# Liver amino acids and biogenic amines in 28-day-old versus 7-day-old C57BL/6 mice

Whole livers from recently weaned C57BL/6J mice at 28 days were compared with those of 7-day-old suckling pups. Amino acids and biogenic amines were quantified with a targeted tandem mass spectrometry kit. Weaning at day 21 moves the animals from milk to solid chow.

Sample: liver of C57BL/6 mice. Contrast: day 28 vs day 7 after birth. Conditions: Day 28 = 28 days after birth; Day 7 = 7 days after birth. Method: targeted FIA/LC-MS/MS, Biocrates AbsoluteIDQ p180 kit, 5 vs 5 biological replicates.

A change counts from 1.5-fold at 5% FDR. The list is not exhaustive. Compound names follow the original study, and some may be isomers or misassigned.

Of 34 compounds tested, none was higher and 31 lower in “Day 28” than in “Day 7”.

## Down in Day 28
SDMA: 16x, 5/5 agree; Citrulline: 14x, 5/5 agree; Putrescine: 11x, 5/5 agree; Dihydroxyphenylalanine: 7.7x, 4/4 agree; Carnosine: 6.7x, 3/3 agree; trans-4-Hydroxyproline: 6.1x, 5/5 agree; Aspartic acid: 6x, 5/5 agree; Methionine sulfoxide: 5.2x, 5/5 agree; ADMA: 5.1x, 5/5 agree; Spermidine: 4.8x, 5/5 agree.
Glycine: 4.7x, 5/5 agree; Proline: 4.7x, 5/5 agree; Serine: 4.4x, 5/5 agree; Glutamine: 3.9x, 5/5 agree; Ornithine: 3.8x, 5/5 agree; Threonine: 3.8x, 5/5 agree; Kynurenine: 3.6x, 5/5 agree; Lysine: 3.5x, 5/5 agree; Histidine: 3.4x, 5/5 agree; Tryptophan: 3.3x, 5/5 agree.
Methionine: 3.2x, 5/5 agree; Valine: 3.2x, 5/5 agree; Taurine: 3x, 5/5 agree; Isoleucine: 3x, 5/5 agree; Phenylalanine: 2.7x, 5/5 agree; Glutamic acid: 2.7x, 5/5 agree; Alanine: 2.6x, 5/5 agree; Leucine: 2.6x, 5/5 agree; 2-Aminoadipic acid: 2.5x, 5/5 agree; Tyrosine: 2.3x, 5/5 agree.
Asparagine: 2x, 5/5 agree.

Almost the whole panel is lower at day 28. The steepest declines are in SDMA, citrulline, putrescine, DOPA and carnosine. Most amino acids fall by a more moderate 2.6- to 6-fold.